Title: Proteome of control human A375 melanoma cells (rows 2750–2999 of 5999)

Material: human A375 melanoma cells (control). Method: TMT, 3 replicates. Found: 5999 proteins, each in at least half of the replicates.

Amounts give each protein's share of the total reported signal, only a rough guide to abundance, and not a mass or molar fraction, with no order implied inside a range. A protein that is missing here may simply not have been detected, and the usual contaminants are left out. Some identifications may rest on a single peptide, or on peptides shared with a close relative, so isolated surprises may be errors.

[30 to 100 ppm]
A0A1W2PNV4 (Actin-related protein 2/3 complex subunit 1A); A8K1Y7 (cDNA FLJ77273, highly similar to Homo sapiens centaurin, delta 3 (CENTD3), mRNA); A8K4M5 (Cyclin-T1); A8K8X0 (cDNA FLJ75187, highly similar to Homo sapiens nap1 P120); A8K9B2 (cDNA FLJ76725, highly similar to Homo sapiens L-2-hydroxyglutarate dehydrogenase (L2HGDH), mRNA); A8K9J6 (CD276 antigen); AAR2 (Protein AAR2 homolog); ABCD1 (ATP-binding cassette sub-family D member 1); ACOT1 (Acyl-CoA thioesterase 1).
ACTR1B (Beta-centractin); ADPGK (ADP-dependent glucokinase); AFF4 (AF4/FMR2 family member 4); AGA (N(4)-(beta-N-acetylglucosaminyl)-L-asparaginase); ALDH1L2 (10-formyltetrahydrofolate dehydrogenase); AMOTL1 (Angiomotin-like protein 1); ARFGEF2 (Brefeldin A-inhibited guanine nucleotide-exchange protein 2); ARHGEF40 (ARHGEF40); ARID4B (AT-rich interactive domain-containing protein 4B).
ARRB1 (Beta-arrestin-1); ASCC2 (Activating signal cointegrator 1 complex subunit 2); ASF1A (Histone chaperone ASF1A); ATF7IP (Activating transcription factor 7 interacting protein, isoform CRA_a); ATL2 (Atlastin-2); ATP5MF-PTCD1 (ATP5MF-PTCD1 readthrough); B0FTY2 (NudC-like protein); B2R6A0 (cDNA, FLJ92856, highly similar to Homo sapiens protein kinase, AMP-activated, beta 1 non-catalytic subunit (PRKAB1), mRNA); B2R7R5 (cDNA, FLJ93570, highly similar to Homo sapiens phosphoribosyl pyrophosphate synthetase-associated protein 2 (PRPSAP2), mRNA).
B2RBW4 (DNA ligase); B2RDX7 (cDNA, FLJ96814, highly similar to Homo sapiens CCR4-NOT transcription complex, subunit 2 (CNOT2),mRNA); B2RE59 (CCR4-NOT transcription complex subunit 9); B3KTT0 (cDNA FLJ38675 fis, clone IMR322000243, highly similar to Nucleoporin Nup43); B3KW34 (cDNA FLJ42071 fis, clone SYNOV2014157, highly similar to Protein YIPF5); B3KXN9 (cDNA FLJ45793 fis, clone NT2RI2009233); B4DQG4 (Ras-related GTP-binding protein); B4DRJ1 (cDNA FLJ55041, highly similar to 2-hydroxyphytanoyl-CoA lyase); B4DWZ3 (cDNA FLJ50723).
B4DZR8 (cDNA FLJ61003, highly similar to Tudor and KH domain-containing protein); B4E0C7 (Tripeptidyl-peptidase 1); B4E1J8 (cDNA FLJ56285, highly similar to ADP-ribosylation factor-like protein 8B); B7Z4Q0 (cDNA FLJ55728, highly similar to ADP-ribosylation factor GTPase-activating protein 3); B7Z5B0 (cDNA FLJ51936, highly similar to Nef-associated factor 1); BCAR1 (Breast cancer anti-estrogen resistance 1, isoform CRA_a); C2orf49 (Ashwin); CACNA2D1 (Voltage-dependent calcium channel subunit alpha-2/delta-1); CCDC25 (Coiled-coil domain-containing protein 25).
CD46 (Membrane cofactor protein); CD70 (CD70 antigen); CEP55 (Centrosomal protein of 55 kDa); CEPT1 (Choline/ethanolamine phosphotransferase 1, isoform CRA_a); CETN2 (Centrin-2); CFAP20 (Cilia- and flagella-associated protein 20); CKB (Creatine kinase B-type); CMC2 (COX assembly mitochondrial protein 2 homolog); CNPY4 (Protein canopy homolog 4).
COA3 (Cytochrome c oxidase assembly factor 3 homolog, mitochondrial); COG4 (Conserved oligomeric Golgi complex subunit 4); COL5A1 (Collagen type V alpha 1); COPS8 (COP9 signalosome complex subunit 8); COX15 (Heme A synthase COX15); COX20 (Cytochrome c oxidase assembly protein COX20, mitochondrial); CREB1 (CREB1 protein); CTSL1 (Cathepsin L1); CTSZ (cathepsin X).
DENR (Density-regulated protein); DHRS1 (Dehydrogenase/reductase SDR family member 1); DKFZp586I1023 (Uncharacterized protein DKFZp586I1023); DKFZp686E1893 (Uncharacterized protein DKFZp686E1893); DPYD (Dihydropyrimidine dehydrogenase [NADP(+)]); DRAP1 (Dr1-associated corepressor); E9PSI1 (Transmembrane 9 superfamily member); EDF1 (Endothelial differentiation-related factor 1); EFL1 (Elongation factor-like GTPase 1).
EIF4EBP1 (Eukaryotic translation initiation factor 4E-binding protein 1); ELP5 (Elongator complex protein 5); EMILIN1 (EMILIN-1); ENAH (Protein enabled homolog); ENY2 (Transcription and mRNA export factor ENY2); EP400 (E1A-binding protein p400); EPS15L1 (Epidermal growth factor receptor substrate 15-like 1); EPS8 (Epidermal growth factor receptor kinase substrate 8); ERCC6L (DNA excision repair protein ERCC-6-like).
FDPS (Farnesyl pyrophosphate synthase); FHIP2A (FHF complex subunit HOOK interacting protein 2A); FIBP (Acidic fibroblast growth factor intracellular-binding protein); FKBP11 (peptidylprolyl isomerase); FMR1 (Fragile X mental retardation 1); GABARAPL2 (Gamma-aminobutyric acid receptor-associated protein-like 2); GINS1 (DNA replication complex GINS protein PSF1); GLT8D1 (Glycosyltransferase 8 domain-containing protein 1); GMDS (GDP-mannose 4,6 dehydratase).
GNPNAT1 (Glucosamine 6-phosphate N-acetyltransferase); GOLGB1 (Golgin subfamily B member 1); GPT2 (alanine transaminase); GTF2H3 (General transcription factor IIH subunit 3); GTF3C3 (General transcription factor 3C polypeptide 3); GTF3C5 (General transcription factor 3C polypeptide 5); H6QX63 (Hepatocellular carcinoma related protein 2); hCG_2025883 (Ubiquinone biosynthesis protein); HERC2 (E3 ubiquitin-protein ligase HERC2).
HNRNPDL (Heterogeneous nuclear ribonucleoprotein D-like); HNRPK (Heterogeneous nuclear ribonucleoprotein K); IFI35 (Interferon-induced 35 kDa protein); IFT74 (IFT74 protein); IGFBP7 (Insulin-like growth factor-binding protein 7); ISOC2 (Isochorismatase domain-containing protein 2); ITGB3 (Integrin beta-3); KAT7 (Histone acetyltransferase KAT7); KIDINS220 (Kinase D-interacting substrate of 220 kDa).
KMT2A (Histone-lysine N-methyltransferase); LAMTOR1 (Ragulator complex protein LAMTOR1); LCMT1 (Leucine carboxyl methyltransferase 1); LENG8 (Leukocyte receptor cluster (LRC) member 8, isoform CRA_a); LMF2 (Lipase maturation factor 2); LOC127814297 (RNA-binding protein 27); LPCAT1 (Lysophosphatidylcholine acyltransferase 1); LRRC40 (Leucine-rich repeat-containing protein 40); MAGT1 (Magnesium transporter protein 1).
MAPK14 (Mitogen-activated protein kinase 14); MCM3AP (Germinal-center associated nuclear protein); MED23 (Mediator of RNA polymerase II transcription subunit 23); MED24 (Mediator of RNA polymerase II transcription subunit 24); MERP1 (Mammalian ependymin-related protein 1); METTL14 (N(6)-adenosine-methyltransferase non-catalytic subunit METTL14); MFAP1 (Microfibrillar-associated protein 1); MFSD10 (Major facilitator superfamily domain-containing protein 10); MON2 (Protein MON2 homolog).
MPDZ (Multiple PDZ domain protein); MPV17 (Protein Mpv17); MRPL18 (Mitochondrial ribosomal protein L18, isoform CRA_b); MRPL32 (Mitochondrial ribosomal protein L32); MRPL54 (Large ribosomal subunit protein mL54); MRPS25 (Small ribosomal subunit protein mS25); MRPS28 (Mitochondrial ribosomal protein S28 isoform 2); MTA1 (Metastasis-associated protein MTA1); MTCL2 (Microtubule cross-linking factor 2).
MTMR6 (Phosphatidylinositol-3,5-bisphosphate 3-phosphatase MTMR6); MTX2 (Metaxin-2); MUT (Methylmalonyl-CoA mutase, mitochondrial); NARS2 (Probable asparagine--tRNA ligase, mitochondrial); NDRG3 (Protein NDRG3); NDUFAF4 (NADH dehydrogenase [ubiquinone] 1 alpha subcomplex assembly factor 4); NECAP2 (Adaptin ear-binding coat-associated protein 2); NEMF (Ribosome quality control complex subunit NEMF); NFU1 (NFU1 iron-sulfur cluster scaffold homolog, mitochondrial).
NMRAL1 (NmrA-like family domain-containing protein 1); NOL3 (Nucleolar protein 3); NPC1 (NPC intracellular cholesterol transporter 1); P15RS (Regulation of nuclear pre-mRNA domain-containing protein); PAK1 (non-specific serine/threonine protein kinase); PAPD5 (PAP associated domain containing 5); PCCB (Propionyl-CoA carboxylase beta chain, mitochondrial); PCMT1 (Protein-L-isoaspartate(D-aspartate) O-methyltransferase); PDAP1 (28 kDa heat- and acid-stable phosphoprotein).
PDCD10 (Programmed cell death protein 10); PDXP (Pyridoxal (Pyridoxine, vitamin B6) phosphatase, isoform CRA_a); PEDS1-UBE2V1 (HCG2044781); PEX19 (Peroxisomal biogenesis factor 19); PIGU (GPI-anchor transamidase component PIGU); PIP5K1A (Phosphatidylinositol 4-phosphate 5-kinase type-1 alpha); PLP2 (Proteolipid protein 2); PNPO (pyridoxal 5-phosphate synthase); POGLUT2 (Protein O-glucosyltransferase 2).
POLDIP3 (Polymerase delta-interacting protein 3); POLR1B (DNA-directed RNA polymerase I subunit RPA2); POLR1D (DNA-directed RNA polymerases I and III subunit RPAC2); POM121C (Nuclear envelope pore membrane protein POM 121C); PPIL1 (Peptidyl-prolyl cis-trans isomerase-like 1); PPP4R2 (Serine/threonine-protein phosphatase 4 regulatory subunit 2); PPP4R3A (Serine/threonine-protein phosphatase 4 regulatory subunit 3A); PPP6R1 (Serine/threonine-protein phosphatase 6 regulatory subunit 1); PRXL2A (Peroxiredoxin-like 2A).
PSMD9 (26S proteasome non-ATPase regulatory subunit 9); PSME3IP1 (PSME3-interacting protein); PTK2 (Focal adhesion kinase 1); PTMS (Parathymosin); PYGB (Glycogen phosphorylase, brain form); Q2VIP3 (Polyadenylate-binding protein); Q53F76 (DNA-directed RNA polymerase III subunit RPC3); Q59GM9 (Alpha-1,4 glucan phosphorylase); RAI17 (Retinoic acid induced 17, isoform CRA_a).
RBM42 (RNA-binding protein 42); RBM7 (RNA binding motif protein 7, isoform CRA_c); RIPK1 (Receptor-interacting serine/threonine-protein kinase 1); RNF14 (E3 ubiquitin-protein ligase RNF14); RNF2 (E3 ubiquitin-protein ligase RING2); RRAGA (Ras-related GTP-binding protein A); RRP9 (U3 small nucleolar RNA-interacting protein 2); RUFY1 (RUN and FYVE domain-containing protein 1); RXRB (Retinoid X nuclear receptor beta).
SCML2 (Sex comb on midleg-like protein 2); SCO2 (Protein SCO2 homolog, mitochondrial); SEMA3C (Semaphorin-3C); SET (Protein SET); SGPL1 (Sphingosine-1-phosphate lyase 1); SH3GLB1 (Endophilin-B1); SLC12A4 (Solute carrier family 12 member 4); SLC33A1 (Acetyl-coenzyme A transporter 1); SLC38A1 (Solute carrier family 38, member 1, isoform CRA_a).
SLC38A2 (Solute carrier family 38, member 2, isoform CRA_b); SLC5A3 (Sodium/myo-inositol cotransporter); SLIRP (SRA stem-loop-interacting RNA-binding protein, mitochondrial); SMCHD1 (Structural maintenance of chromosomes flexible hinge domain-containing protein 1); SNAPIN (SNARE-associated protein Snapin); SNRPA (U1 small nuclear ribonucleoprotein A); SPATA5 (vesicle-fusing ATPase); SPIN (Spindlin, isoform CRA_a); SRCAP (Helicase SRCAP).
ST3GAL4 (CMP-N-acetylneuraminate-beta-galactosamide-alpha-2,3-sialyltransferase 4); STON2 (Stonin-2); SURF4 (Surfeit locus protein 4); SUZ12 (Polycomb protein SUZ12); SYF2 (Pre-mRNA-splicing factor SYF2); SYNPO (SYNPO protein); TAGLN3 (Transgelin-3); TAOK1 (TAO kinase 1, isoform CRA_a); TASOR (Protein TASOR).
TBC1D5 (TBC1 domain family, member 5, isoform CRA_b); TIMM23 (Mitochondrial import inner membrane translocase subunit Tim23); TLK2 (Serine/threonine-protein kinase tousled-like 2); TMED5 (Transmembrane emp24 domain-containing protein 5); TMEM126A (Transmembrane protein 126A); TMEM43 (Transmembrane protein 43); TMUB1 (Transmembrane and ubiquitin-like domain-containing protein 1); TNC (Tenascin C (Hexabrachion), isoform CRA_a); TP53I3 (Quinone oxidoreductase PIG3).
TPBG (Trophoblast glycoprotein); TRAPPC3 (Trafficking protein particle complex subunit 3); TRIM25 (E3 ubiquitin/ISG15 ligase TRIM25); TRIM47 (E3 ubiquitin-protein ligase TRIM47); TSEN34 (tRNA-splicing endonuclease subunit Sen34); TTC19 (Tetratricopeptide repeat domain 19, isoform CRA_a); TUBB2C (Tubulin beta chain); TXNL4A (Thioredoxin-like protein 4A); UBE2S (Ubiquitin-conjugating enzyme E2 S).
UBL4A (Ubiquitin-like protein 4A); UBQLN1 (Ubiquilin-1); UBR2 (E3 ubiquitin-protein ligase UBR2); UQCC2 (Ubiquinol-cytochrome-c reductase complex assembly factor 2); VLDLR (Very low-density lipoprotein receptor); VPS16 (Vacuolar protein sorting-associated protein 16 homolog); VPS18 (Vacuolar protein sorting-associated protein 18 homolog); VPS25 (Vacuolar protein-sorting-associated protein 25); VTA1 (Chromosome 6 open reading frame 55, isoform CRA_b).
WBP2 (WW domain binding protein 2, isoform CRA_a); WFS1 (Wolframin); WNK1 (non-specific serine/threonine protein kinase); XPO4 (Exportin-4); ZDHHC5 (Palmitoyltransferase ZDHHC5); ZFC3H1 (Zinc finger C3H1 domain-containing protein); ZZEF1 (Zinc finger ZZ-type and EF-hand domain-containing protein 1).